# Transmembrane protein 236 (Tmem236) in Mus musculus

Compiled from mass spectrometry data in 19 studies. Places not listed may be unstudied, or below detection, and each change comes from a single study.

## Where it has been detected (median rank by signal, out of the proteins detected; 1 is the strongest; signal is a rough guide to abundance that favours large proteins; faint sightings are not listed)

small intestine epithelium — #1100 of 4200 (2 studies)
ileum — #2500 of 6100 (1 study)
intestinal epithelial cells — #2800 of 7300 (1 study)
colon epithelial cells — #3300 of 6800 (3 studies, 2400 to 3600)
small intestine — #3100 of 6000 (2 studies, 3000 to 3100)
colon epithelium (Mus musculus with Citrobacter rodentium) — #3300 of 6300 (1 study)
cecum — #2900 of 4200 (1 study)
jejunum — #3300 of 5400 (3 studies, 2300 to 5100)
intestine — #4200 of 8000 (1 study)
distal colon — #4000 of 6000 (1 study)
colon — #5900 of 8800 (1 study)

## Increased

C. rodentium-attached vs non-attached cells, wild-type infection at 6 dpi — EpCAM+ colonic epithelial cells sorted from distal colon of C57BL/6 mice — 1.4-fold (n=3)
differentiated enterocyte-like state (Wnt inhibition with IWP-2) vs crypt-like state (Wnt stimulation with CHIR99021) — mini-gut organoids grown from mouse Lgr5+ intestinal stem cells in Matrigel — 6-fold (n=3)
differentiated (Wnt inhibition, IWP-2) vs crypt-like (Wnt stimulation, CHIR99021) — mini-gut organoids grown in Matrigel from mouse Lgr5+ intestinal stem cells — 5.9-fold (n=3)
4-OHT-induced Cdk8 deletion (Cdk8/19 knockout) vs ethanol vehicle — small intestinal organoids from VillinCreER T2 Cdk8 flox/flox Cdk19 knockout mice — 2-fold (n=3)

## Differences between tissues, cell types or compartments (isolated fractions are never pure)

Lgr5-high cells vs Lgr5-low cells — Mus musculus — 1.7-fold lower (n=12)
epithelial cell-enriched fraction vs whole jejunum tissue — Mus musculus — 2.7-fold higher (n=9)